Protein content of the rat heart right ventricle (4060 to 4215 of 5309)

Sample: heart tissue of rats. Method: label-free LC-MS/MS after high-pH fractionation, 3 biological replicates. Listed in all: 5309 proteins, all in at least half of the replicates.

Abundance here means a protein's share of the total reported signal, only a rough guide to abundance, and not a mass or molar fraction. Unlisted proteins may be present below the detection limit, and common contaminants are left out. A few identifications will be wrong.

{"rank": 4060, "gene name": "Pcsk6", "accession": "ENSRNOP00000015845", "name": "proprotein convertase subtilisin/kexin type 6", "share (ppm)": 3.6, "seen in": "3/3"}
{"rank": 4061, "gene name": "Klhl7", "accession": "Q5XHZ6", "name": "Kelch-like protein 7", "share (ppm)": 3.6, "seen in": "2/3"}
{"rank": 4062, "gene name": "Gmpr2", "accession": "ENSRNOP00000060006", "name": "guanosine monophosphate reductase 2", "share (ppm)": 3.6, "seen in": "3/3"}
{"rank": 4063, "gene name": "Anapc4", "accession": "ENSRNOP00000006093", "name": "anaphase promoting complex subunit 4", "share (ppm)": 3.6, "seen in": "3/3"}
{"rank": 4064, "gene name": "Dock6", "accession": "ENSRNOP00000063161", "name": "dedicator of cytokinesis 6", "share (ppm)": 3.6, "seen in": "3/3"}
{"rank": 4065, "gene name": "Zyg11b", "accession": "ENSRNOP00000014436", "name": "zyg-11 family member B, cell cycle regulator", "share (ppm)": 3.6, "seen in": "3/3"}
{"rank": 4066, "gene name": "Trak2", "accession": "Q8R2H7", "name": "Trafficking kinesin-binding protein 2", "share (ppm)": 3.6, "seen in": "3/3"}
{"rank": 4067, "gene name": "Ctla2a", "accession": "ENSRNOP00000058141", "name": "cytotoxic T lymphocyte-associated protein 2 alpha", "share (ppm)": 3.6, "seen in": "3/3"}
{"rank": 4068, "gene name": "Brd3", "accession": "ENSRNOP00000059977", "name": "bromodomain containing 3", "share (ppm)": 3.6, "seen in": "3/3"}
{"rank": 4069, "gene name": "Ints1", "accession": "ENSRNOP00000057113", "name": "integrator complex subunit 1", "share (ppm)": 3.6, "seen in": "2/3"}
{"rank": 4070, "gene name": "Vamp2", "accession": "P63045", "name": "Vesicle-associated membrane protein 2", "share (ppm)": 3.6, "seen in": "3/3"}
{"rank": 4071, "gene name": "Nxn", "accession": "ENSRNOP00000047264", "name": "nucleoredoxin", "share (ppm)": 3.6, "seen in": "3/3"}
{"rank": 4072, "gene name": "Poldip3", "accession": "ENSRNOP00000052842", "name": "polymerase (DNA-directed), delta interacting protein 3", "share (ppm)": 3.6, "seen in": "3/3"}
{"rank": 4073, "gene name": "Mphosph8", "accession": "ENSRNOP00000040476", "name": "M-phase phosphoprotein 8", "share (ppm)": 3.6, "seen in": "3/3"}
{"rank": 4074, "gene name": "Lrrc58", "accession": "ENSRNOP00000037105", "name": "leucine rich repeat containing 58", "share (ppm)": 3.6, "seen in": "3/3"}
{"rank": 4075, "gene name": "ENSRNOG00000050730", "accession": "ENSRNOP00000046966", "name": "Uncharacterized protein", "share (ppm)": 3.6, "seen in": "2/3"}
{"rank": 4076, "gene name": "Exoc6", "accession": "ENSRNOP00000051630", "name": "exocyst complex component 6", "share (ppm)": 3.6, "seen in": "3/3"}
{"rank": 4077, "gene name": "Xrn1", "accession": "ENSRNOP00000014481", "name": "5-3 exoribonuclease 1-like", "share (ppm)": 3.6, "seen in": "3/3"}
{"rank": 4078, "gene name": "Arhgef37", "accession": "ENSRNOP00000037964", "name": "Rho guanine nucleotide exchange factor (GEF) 37", "share (ppm)": 3.5, "seen in": "3/3"}
{"rank": 4079, "gene name": "Adh1c", "accession": "ENSRNOP00000016346", "name": "alcohol dehydrogenase 1 (class I)", "share (ppm)": 3.5, "seen in": "3/3"}
{"rank": 4080, "gene name": "Lifr", "accession": "ENSRNOP00000016036", "name": "leukemia inhibitory factor receptor alpha", "share (ppm)": 3.5, "seen in": "3/3"}
{"rank": 4081, "gene name": "Bccip", "accession": "ENSRNOP00000024355", "name": "BRCA2 and CDKN1A interacting protein", "share (ppm)": 3.5, "seen in": "3/3"}
{"rank": 4082, "gene name": "Upf2", "accession": "ENSRNOP00000054878", "name": "UPF2 regulator of nonsense transcripts homolog (yeast)", "share (ppm)": 3.5, "seen in": "3/3"}
{"rank": 4083, "gene name": "Cpsf7", "accession": "ENSRNOP00000028074", "name": "cleavage and polyadenylation specific factor 7", "share (ppm)": 3.5, "seen in": "3/3"}
{"rank": 4084, "gene name": "Ogfr", "accession": "ENSRNOP00000012612", "name": "opioid growth factor receptor", "share (ppm)": 3.5, "seen in": "3/3"}
{"rank": 4085, "gene name": "Lsm14a", "accession": "ENSRNOP00000030800", "name": "LSM14A, SCD6 homolog A (S. cerevisiae)", "share (ppm)": 3.5, "seen in": "3/3"}
{"rank": 4086, "gene name": "Lrrc8a", "accession": "Q4V8I7", "name": "Volume-regulated anion channel subunit LRRC8A", "share (ppm)": 3.5, "seen in": "3/3"}
{"rank": 4087, "gene name": "Wbscr27", "accession": "ENSRNOP00000065369", "name": "similar to Williams-Beuren syndrome critical region protein 27", "share (ppm)": 3.5, "seen in": "3/3"}
{"rank": 4088, "gene name": "Tmem245", "accession": "ENSRNOP00000063739", "name": "transmembrane protein 245", "share (ppm)": 3.5, "seen in": "3/3"}
{"rank": 4089, "gene name": "Npm3", "accession": "ENSRNOP00000023963", "name": "nucleophosmin/nucleoplasmin, 3", "share (ppm)": 3.5, "seen in": "2/3"}
{"rank": 4090, "gene name": "Rab8b", "accession": "P70550", "name": "Ras-related protein Rab-8B", "share (ppm)": 3.5, "seen in": "3/3"}
{"rank": 4091, "gene name": "Stk4", "accession": "ENSRNOP00000061873", "name": "serine/threonine kinase 4", "share (ppm)": 3.5, "seen in": "3/3"}
{"rank": 4092, "gene name": "Tsc1", "accession": "ENSRNOP00000016904", "name": "tuberous sclerosis 1", "share (ppm)": 3.5, "seen in": "3/3"}
{"rank": 4093, "gene name": "Tsc22d1", "accession": "P62501", "name": "TSC22 domain family protein 1", "share (ppm)": 3.5, "seen in": "3/3"}
{"rank": 4094, "gene name": "Trim3", "accession": "ENSRNOP00000024850", "name": "tripartite motif-containing 3", "share (ppm)": 3.5, "seen in": "3/3"}
{"rank": 4095, "gene name": "Unc119b", "accession": "ENSRNOP00000001553", "name": "unc-119 homolog B (C. elegans)", "share (ppm)": 3.5, "seen in": "3/3"}
{"rank": 4096, "gene name": "Sart1", "accession": "Q5XIW8", "name": "U4/U6.U5 tri-snRNP-associated protein 1", "share (ppm)": 3.5, "seen in": "3/3"}
{"rank": 4097, "gene name": "Dusp27", "accession": "ENSRNOP00000004965", "name": "dual specificity phosphatase 27 (putative)", "share (ppm)": 3.5, "seen in": "3/3"}
{"rank": 4098, "gene name": "Psph", "accession": "Q5M819", "name": "Phosphoserine phosphatase", "share (ppm)": 3.5, "seen in": "3/3"}
{"rank": 4099, "gene name": "Pin4", "accession": "ENSRNOP00000067375", "name": "protein (peptidylprolyl cis/trans isomerase) NIMA-interacting, 4 (parvulin)", "share (ppm)": 3.5, "seen in": "3/3"}
{"rank": 4100, "gene name": "Txndc9", "accession": "ENSRNOP00000025098", "name": "thioredoxin domain containing 9", "share (ppm)": 3.5, "seen in": "3/3"}
{"rank": 4101, "gene name": "Commd7", "accession": "ENSRNOP00000014038", "name": "COMM domain containing 7", "share (ppm)": 3.5, "seen in": "3/3"}
{"rank": 4102, "gene name": "RGD1359127", "accession": "ENSRNOP00000021940", "name": "similar to RIKEN cDNA 2310011J03", "share (ppm)": 3.5, "seen in": "3/3"}
{"rank": 4103, "gene name": "Fitm1", "accession": "ENSRNOP00000025725", "name": "fat storage-inducing transmembrane protein 1", "share (ppm)": 3.5, "seen in": "2/3"}
{"rank": 4104, "gene name": "Csrp2", "accession": "ENSRNOP00000061356", "name": "cysteine and glycine-rich protein 2", "share (ppm)": 3.5, "seen in": "3/3"}
{"rank": 4105, "gene name": "Dlgap4", "accession": "ENSRNOP00000034166", "name": "discs, large (Drosophila) homolog-associated protein 4", "share (ppm)": 3.4, "seen in": "3/3"}
{"rank": 4106, "gene name": "Ucp3", "accession": "P56499", "name": "Putative mitochondrial transporter UCP3", "share (ppm)": 3.4, "seen in": "3/3"}
{"rank": 4107, "gene name": "Nras", "accession": "ENSRNOP00000036381", "name": "neuroblastoma ras oncogene", "share (ppm)": 3.4, "seen in": "2/3"}
{"rank": 4108, "gene name": "Galnt1", "accession": "Q10473", "name": "Polypeptide N-acetylgalactosaminyltransferase 1", "share (ppm)": 3.4, "seen in": "3/3"}
{"rank": 4109, "gene name": "Zfp330", "accession": "ENSRNOP00000004614", "name": "zinc finger protein 330", "share (ppm)": 3.4, "seen in": "3/3"}
{"rank": 4110, "gene name": "Pum1", "accession": "ENSRNOP00000015831", "name": "pumilio RNA-binding family member 1", "share (ppm)": 3.4, "seen in": "3/3"}
{"rank": 4111, "gene name": "Cfap69", "accession": "ENSRNOP00000009264", "name": "hypothetical protein LOC679609", "share (ppm)": 3.4, "seen in": "3/3"}
{"rank": 4112, "gene name": "Rbm17", "accession": "ENSRNOP00000025550", "name": "RNA binding motif protein 17", "share (ppm)": 3.4, "seen in": "3/3"}
{"rank": 4113, "gene name": "Tsc2", "accession": "ENSRNOP00000016221", "name": "tuberous sclerosis 2", "share (ppm)": 3.4, "seen in": "3/3"}
{"rank": 4114, "gene name": "Rab27b", "accession": "ENSRNOP00000016369", "name": "RAB27B, member RAS oncogene family", "share (ppm)": 3.4, "seen in": "3/3"}
{"rank": 4115, "gene name": "Nsdhl", "accession": "ENSRNOP00000022985", "name": "NAD(P) dependent steroid dehydrogenase-like", "share (ppm)": 3.4, "seen in": "3/3"}
{"rank": 4116, "gene name": "Art4", "accession": "ENSRNOP00000007485", "name": "ADP-ribosyltransferase 4", "share (ppm)": 3.4, "seen in": "3/3"}
{"rank": 4117, "gene name": "Srp9", "accession": "ENSRNOP00000004297", "name": "signal recognition particle 9", "share (ppm)": 3.4, "seen in": "3/3"}
{"rank": 4118, "gene name": "Sphk2", "accession": "ENSRNOP00000028549", "name": "sphingosine kinase 2", "share (ppm)": 3.4, "seen in": "3/3"}
{"rank": 4119, "gene name": "Nf1", "accession": "ENSRNOP00000050393", "name": "neurofibromin 1", "share (ppm)": 3.4, "seen in": "3/3"}
{"rank": 4120, "gene name": "Ermp1", "accession": "ENSRNOP00000021958", "name": "endoplasmic reticulum metallopeptidase 1", "share (ppm)": 3.4, "seen in": "3/3"}
{"rank": 4121, "gene name": "Rmnd1", "accession": "ENSRNOP00000057484", "name": "required for meiotic nuclear division 1 homolog (S. cerevisiae)", "share (ppm)": 3.4, "seen in": "3/3"}
{"rank": 4122, "gene name": "Pcp4l1", "accession": "ENSRNOP00000004347", "name": "Purkinje cell protein 4-like 1", "share (ppm)": 3.4, "seen in": "3/3"}
{"rank": 4123, "gene name": "Trim47", "accession": "ENSRNOP00000010887", "name": "tripartite motif-containing 47", "share (ppm)": 3.4, "seen in": "3/3"}
{"rank": 4124, "gene name": "Mark3", "accession": "ENSRNOP00000014395", "name": "MAP/microtubule affinity-regulating kinase 3", "share (ppm)": 3.4, "seen in": "3/3"}
{"rank": 4125, "gene name": "Ces2b", "accession": "ENSRNOP00000066299", "name": "similar to carboxylesterase 2 (intestine, liver)", "share (ppm)": 3.4, "seen in": "2/3"}
{"rank": 4126, "gene name": "Cox16", "accession": "ENSRNOP00000008954", "name": "COX16 cytochrome c oxidase assembly homolog (S. cerevisiae)", "share (ppm)": 3.4, "seen in": "3/3"}
{"rank": 4127, "gene name": "Fstl1", "accession": "ENSRNOP00000003721", "name": "follistatin-like 1", "share (ppm)": 3.3, "seen in": "3/3"}
{"rank": 4128, "gene name": "Ctcf", "accession": "ENSRNOP00000023851", "name": "CCCTC-binding factor (zinc finger protein)", "share (ppm)": 3.3, "seen in": "3/3"}
{"rank": 4129, "gene name": "Rab28", "accession": "ENSRNOP00000050260", "name": "RAB28, member RAS oncogene family", "share (ppm)": 3.3, "seen in": "3/3"}
{"rank": 4130, "gene name": "Col3a1", "accession": "P13941", "name": "Collagen alpha-1(III) chain", "share (ppm)": 3.3, "seen in": "3/3"}
{"rank": 4131, "gene name": "Kdm1a", "accession": "ENSRNOP00000052846", "name": "lysine (K)-specific demethylase 1A", "share (ppm)": 3.3, "seen in": "3/3"}
{"rank": 4132, "gene name": "Clns1a", "accession": "ENSRNOP00000017702", "name": "chloride channel, nucleotide-sensitive, 1A", "share (ppm)": 3.3, "seen in": "3/3"}
{"rank": 4133, "gene name": "Grk2", "accession": "ENSRNOP00000025847", "name": "adrenergic, beta, receptor kinase 1", "share (ppm)": 3.3, "seen in": "3/3"}
{"rank": 4134, "gene name": "Nes", "accession": "ENSRNOP00000025314", "name": "nestin", "share (ppm)": 3.3, "seen in": "3/3"}
{"rank": 4135, "gene name": "Galnt2", "accession": "ENSRNOP00000062956", "name": "polypeptide N-acetylgalactosaminyltransferase 2", "share (ppm)": 3.3, "seen in": "3/3"}
{"rank": 4136, "gene name": "Hacl1", "accession": "Q8CHM7", "name": "2-hydroxyacyl-CoA lyase 1", "share (ppm)": 3.3, "seen in": "3/3"}
{"rank": 4137, "gene name": "Pnn", "accession": "ENSRNOP00000005439", "name": "pinin, desmosome associated protein", "share (ppm)": 3.3, "seen in": "3/3"}
{"rank": 4138, "gene name": "Pkp4", "accession": "ENSRNOP00000056013", "name": "plakophilin 4", "share (ppm)": 3.3, "seen in": "3/3"}
{"rank": 4139, "gene name": "Kdsr", "accession": "ENSRNOP00000003728", "name": "3-ketodihydrosphingosine reductase", "share (ppm)": 3.3, "seen in": "3/3"}
{"rank": 4140, "gene name": "Engase", "accession": "ENSRNOP00000038006", "name": "endo-beta-N-acetylglucosaminidase", "share (ppm)": 3.3, "seen in": "3/3"}
{"rank": 4141, "gene name": "Khdrbs3", "accession": "ENSRNOP00000012753", "name": "KH domain containing, RNA binding, signal transduction associated 3", "share (ppm)": 3.3, "seen in": "3/3"}
{"rank": 4142, "gene name": "Gfod1", "accession": "ENSRNOP00000018739", "name": "glucose-fructose oxidoreductase domain containing 1", "share (ppm)": 3.3, "seen in": "3/3"}
{"rank": 4143, "gene name": "Tubgcp3", "accession": "ENSRNOP00000060338", "name": "tubulin, gamma complex associated protein 3", "share (ppm)": 3.3, "seen in": "3/3"}
{"rank": 4144, "gene name": "Cryzl1", "accession": "ENSRNOP00000031695", "name": "crystallin, zeta (quinone reductase)-like 1", "share (ppm)": 3.3, "seen in": "3/3"}
{"rank": 4145, "gene name": "Zfp638", "accession": "ENSRNOP00000019617", "name": "zinc finger protein 638", "share (ppm)": 3.3, "seen in": "3/3"}
{"rank": 4146, "gene name": "Cherp", "accession": "ENSRNOP00000017424", "name": "calcium homeostasis endoplasmic reticulum protein", "share (ppm)": 3.3, "seen in": "3/3"}
{"rank": 4147, "gene name": "Pdss2", "accession": "Q5U2R1", "name": "All trans-polyprenyl-diphosphate synthase PDSS2", "share (ppm)": 3.3, "seen in": "3/3"}
{"rank": 4148, "gene name": "Prpf31", "accession": "ENSRNOP00000018683", "name": "pre-mRNA processing factor 31", "share (ppm)": 3.3, "seen in": "3/3"}
{"rank": 4149, "gene name": "Otud7b", "accession": "ENSRNOP00000039488", "name": "OTU deubiquitinase 7B", "share (ppm)": 3.3, "seen in": "3/3"}
{"rank": 4150, "gene name": "Aup1", "accession": "ENSRNOP00000010602", "name": "ancient ubiquitous protein 1", "share (ppm)": 3.3, "seen in": "3/3"}
{"rank": 4151, "gene name": "Zdhhc5", "accession": "Q2THW7", "name": "Palmitoyltransferase ZDHHC5", "share (ppm)": 3.3, "seen in": "3/3"}
{"rank": 4152, "gene name": "Psmg1", "accession": "ENSRNOP00000002242", "name": "proteasome (prosome, macropain) assembly chaperone 1", "share (ppm)": 3.3, "seen in": "3/3"}
{"rank": 4153, "gene name": "Washc3", "accession": "ENSRNOP00000006903", "name": "coiled-coil domain containing 53", "share (ppm)": 3.3, "seen in": "3/3"}
{"rank": 4154, "gene name": "Mre11a", "accession": "ENSRNOP00000012940", "name": "MRE11 meiotic recombination 11 homolog A (S. cerevisiae)", "share (ppm)": 3.3, "seen in": "3/3"}
{"rank": 4155, "gene name": "Tmem63b", "accession": "ENSRNOP00000026728", "name": "transmembrane protein 63B", "share (ppm)": 3.3, "seen in": "3/3"}
{"rank": 4156, "gene name": "Rbck1", "accession": "ENSRNOP00000047637", "name": "RanBP-type and C3HC4-type zinc finger containing 1", "share (ppm)": 3.3, "seen in": "3/3"}
{"rank": 4157, "gene name": "Nr3c1", "accession": "ENSRNOP00000019409", "name": "nuclear receptor subfamily 3, group C, member 1", "share (ppm)": 3.3, "seen in": "3/3"}
{"rank": 4158, "gene name": "Egln1", "accession": "ENSRNOP00000026767", "name": "egl-9 family hypoxia-inducible factor 1", "share (ppm)": 3.2, "seen in": "3/3"}
{"rank": 4159, "gene name": "Ttc39b", "accession": "ENSRNOP00000055409", "name": "tetratricopeptide repeat domain 39B", "share (ppm)": 3.2, "seen in": "3/3"}
{"rank": 4160, "gene name": "Pdcd4", "accession": "ENSRNOP00000020155", "name": "programmed cell death 4", "share (ppm)": 3.2, "seen in": "3/3"}
{"rank": 4161, "gene name": "Mtpap", "accession": "ENSRNOP00000022462", "name": "mitochondrial poly(A) polymerase", "share (ppm)": 3.2, "seen in": "3/3"}
{"rank": 4162, "gene name": "Casp7", "accession": "ENSRNOP00000022693", "name": "caspase 7", "share (ppm)": 3.2, "seen in": "3/3"}
{"rank": 4163, "gene name": "Cdkn2aip", "accession": "Q5U2X0", "name": "CDKN2A-interacting protein", "share (ppm)": 3.2, "seen in": "3/3"}
{"rank": 4164, "gene name": "Gosr1", "accession": "ENSRNOP00000068434", "name": "golgi SNAP receptor complex member 1", "share (ppm)": 3.2, "seen in": "3/3"}
{"rank": 4165, "gene name": "Pmm1", "accession": "ENSRNOP00000007164", "name": "phosphomannomutase 1", "share (ppm)": 3.2, "seen in": "3/3"}
{"rank": 4166, "gene name": "Dbh", "accession": "ENSRNOP00000057915", "name": "dopamine beta-hydroxylase (dopamine beta-monooxygenase)", "share (ppm)": 3.2, "seen in": "3/3"}
{"rank": 4167, "gene name": "Dcaf6", "accession": "ENSRNOP00000004199", "name": "DDB1 and CUL4 associated factor 6", "share (ppm)": 3.2, "seen in": "3/3"}
{"rank": 4168, "gene name": "Stag2", "accession": "ENSRNOP00000044231", "name": "stromal antigen 2", "share (ppm)": 3.2, "seen in": "3/3"}
{"rank": 4169, "gene name": "Exog", "accession": "ENSRNOP00000020174", "name": "endo/exonuclease (5-3), endonuclease G-like", "share (ppm)": 3.2, "seen in": "3/3"}
{"rank": 4170, "gene name": "Tap1", "accession": "ENSRNOP00000000529", "name": "transporter 1, ATP-binding cassette, sub-family B (MDR/TAP)", "share (ppm)": 3.2, "seen in": "3/3"}
{"rank": 4171, "gene name": "Lsm1", "accession": "ENSRNOP00000020721", "name": "LSM1, U6 small nuclear RNA associated", "share (ppm)": 3.2, "seen in": "2/3"}
{"rank": 4172, "gene name": "Sike1", "accession": "Q5FWT9", "name": "Suppressor of IKBKE 1", "share (ppm)": 3.2, "seen in": "3/3"}
{"rank": 4173, "gene name": "Shroom3", "accession": "ENSRNOP00000003001", "name": "shroom family member 3", "share (ppm)": 3.2, "seen in": "3/3"}
{"rank": 4174, "gene name": "Gtf2f2", "accession": "ENSRNOP00000044668", "name": "general transcription factor IIF, polypeptide 2", "share (ppm)": 3.2, "seen in": "3/3"}
{"rank": 4175, "gene name": "Exosc10", "accession": "D4A1X2", "name": "Exosome complex component 10", "share (ppm)": 3.2, "seen in": "3/3"}
{"rank": 4176, "gene name": "Hikeshi", "accession": "Q5M808", "name": "Protein Hikeshi", "share (ppm)": 3.2, "seen in": "3/3"}
{"rank": 4177, "gene name": "Hmox1", "accession": "ENSRNOP00000019192", "name": "heme oxygenase (decycling) 1", "share (ppm)": 3.2, "seen in": "3/3"}
{"rank": 4178, "gene name": "Ahsa2", "accession": "ENSRNOP00000053698", "name": "AHA1, activator of heat shock protein ATPase 2", "share (ppm)": 3.2, "seen in": "3/3"}
{"rank": 4179, "gene name": "Gar1", "accession": "ENSRNOP00000013149", "name": "GAR1 ribonucleoprotein", "share (ppm)": 3.2, "seen in": "3/3"}
{"rank": 4180, "gene name": "Neo1", "accession": "ENSRNOP00000060347", "name": "neogenin 1", "share (ppm)": 3.2, "seen in": "3/3"}
{"rank": 4181, "gene name": "Gap43", "accession": "P07936", "name": "Neuromodulin", "share (ppm)": 3.2, "seen in": "3/3"}
{"rank": 4182, "gene name": "Osbp2", "accession": "ENSRNOP00000060468", "name": "oxysterol binding protein 2", "share (ppm)": 3.2, "seen in": "3/3"}
{"rank": 4183, "gene name": "Emc3", "accession": "Q5U2V8", "name": "ER membrane protein complex subunit 3", "share (ppm)": 3.2, "seen in": "3/3"}
{"rank": 4184, "gene name": "Synrg", "accession": "ENSRNOP00000052759", "name": "synergin, gamma", "share (ppm)": 3.2, "seen in": "3/3"}
{"rank": 4185, "gene name": "Pex6", "accession": "P54777", "name": "Peroxisomal ATPase PEX6", "share (ppm)": 3.2, "seen in": "3/3"}
{"rank": 4186, "gene name": "Ulk1", "accession": "ENSRNOP00000053633", "name": "unc-51 like autophagy activating kinase 1", "share (ppm)": 3.2, "seen in": "3/3"}
{"rank": 4187, "gene name": "Tmed1", "accession": "Q5BK85", "name": "Transmembrane emp24 domain-containing protein 1", "share (ppm)": 3.2, "seen in": "3/3"}
{"rank": 4188, "gene name": "Rps6kb2", "accession": "ENSRNOP00000029993", "name": "ribosomal protein S6 kinase, polypeptide 2", "share (ppm)": 3.2, "seen in": "3/3"}
{"rank": 4189, "gene name": "Csnk1e", "accession": "ENSRNOP00000018126", "name": "casein kinase 1, epsilon", "share (ppm)": 3.2, "seen in": "2/3"}
{"rank": 4190, "gene name": "Sdhaf4", "accession": "ENSRNOP00000030072", "name": "hypothetical protein LOC685888", "share (ppm)": 3.2, "seen in": "3/3"}
{"rank": 4191, "gene name": "Nhp2", "accession": "ENSRNOP00000005688", "name": "H/ACA ribonucleoprotein complex subunit 2-like", "share (ppm)": 3.2, "seen in": "3/3"}
{"rank": 4192, "gene name": "Ablim2", "accession": "Q6KC51", "name": "Actin-binding LIM protein 2", "share (ppm)": 3.2, "seen in": "3/3"}
{"rank": 4193, "gene name": "C1qa", "accession": "P31720", "name": "Complement C1q subcomponent subunit A", "share (ppm)": 3.1, "seen in": "3/3"}
{"rank": 4194, "gene name": "Mtmr12", "accession": "ENSRNOP00000036677", "name": "myotubularin related protein 12", "share (ppm)": 3.1, "seen in": "3/3"}
{"rank": 4195, "gene name": "Nup160", "accession": "ENSRNOP00000036307", "name": "nucleoporin 160", "share (ppm)": 3.1, "seen in": "3/3"}
{"rank": 4196, "gene name": "Sun1", "accession": "ENSRNOP00000045984", "name": "Sad1 and UNC84 domain containing 1", "share (ppm)": 3.1, "seen in": "3/3"}
{"rank": 4197, "gene name": "Fcna", "accession": "ENSRNOP00000023022", "name": "ficolin A", "share (ppm)": 3.1, "seen in": "3/3"}
{"rank": 4198, "gene name": "Tor1aip2", "accession": "Q6P752", "name": "Torsin-1A-interacting protein 2", "share (ppm)": 3.1, "seen in": "3/3"}
{"rank": 4199, "gene name": "GLTP", "accession": "B0BNM9", "name": "Glycolipid transfer protein", "share (ppm)": 3.1, "seen in": "2/3"}
{"rank": 4200, "gene name": "Rabgef1", "accession": "ENSRNOP00000001196", "name": "RAB guanine nucleotide exchange factor (GEF) 1", "share (ppm)": 3.1, "seen in": "2/3"}
{"rank": 4201, "gene name": "Rabac1", "accession": "O35394", "name": "Prenylated Rab acceptor protein 1", "share (ppm)": 3.1, "seen in": "3/3"}
{"rank": 4202, "gene name": "Smpd2", "accession": "Q9ET64", "name": "Sphingomyelin phosphodiesterase 2", "share (ppm)": 3.1, "seen in": "3/3"}
{"rank": 4203, "gene name": "Vmp1", "accession": "Q91ZQ0", "name": "Vacuole membrane protein 1", "share (ppm)": 3.1, "seen in": "3/3"}
{"rank": 4204, "gene name": "Exoc6b", "accession": "ENSRNOP00000037980", "name": "exocyst complex component 6B", "share (ppm)": 3.1, "seen in": "3/3"}
{"rank": 4205, "gene name": "Mrc2", "accession": "ENSRNOP00000052010", "name": "mannose receptor, C type 2", "share (ppm)": 3.1, "seen in": "3/3"}
{"rank": 4206, "gene name": "Arhgef17", "accession": "ENSRNOP00000026047", "name": "Rho guanine nucleotide exchange factor (GEF) 17", "share (ppm)": 3.1, "seen in": "3/3"}
{"rank": 4207, "gene name": "Sepsecs", "accession": "ENSRNOP00000065651", "name": "Sep (O-phosphoserine) tRNA:Sec (selenocysteine) tRNA synthase", "share (ppm)": 3.1, "seen in": "3/3"}
{"rank": 4208, "gene name": "Ssu72", "accession": "Q4KLK9", "name": "RNA polymerase II subunit A C-terminal domain phosphatase SSU72", "share (ppm)": 3.1, "seen in": "3/3"}
{"rank": 4209, "gene name": "Isg15", "accession": "ENSRNOP00000035405", "name": "ISG15 ubiquitin-like modifier", "share (ppm)": 3.1, "seen in": "3/3"}
{"rank": 4210, "gene name": "Bsdc1", "accession": "ENSRNOP00000011054", "name": "BSD domain containing 1", "share (ppm)": 3.1, "seen in": "3/3"}
{"rank": 4211, "gene name": "Txndc15", "accession": "Q5BJT4", "name": "Thioredoxin domain-containing protein 15", "share (ppm)": 3.1, "seen in": "3/3"}
{"rank": 4212, "gene name": "Rchy1", "accession": "ENSRNOP00000003470", "name": "ring finger and CHY zinc finger domain containing 1, E3 ubiquitin protein ligase", "share (ppm)": 3.1, "seen in": "3/3"}
{"rank": 4213, "gene name": "Gnb4", "accession": "ENSRNOP00000014871", "name": "guanine nucleotide binding protein (G protein), beta polypeptide 4", "share (ppm)": 3.1, "seen in": "3/3"}
{"rank": 4214, "gene name": "Tes", "accession": "ENSRNOP00000051294", "name": "testis derived transcript", "share (ppm)": 3.1, "seen in": "3/3"}
{"rank": 4215, "gene name": "Ppp1r8", "accession": "ENSRNOP00000017288", "name": "protein phosphatase 1, regulatory subunit 8", "share (ppm)": 3.1, "seen in": "3/3"}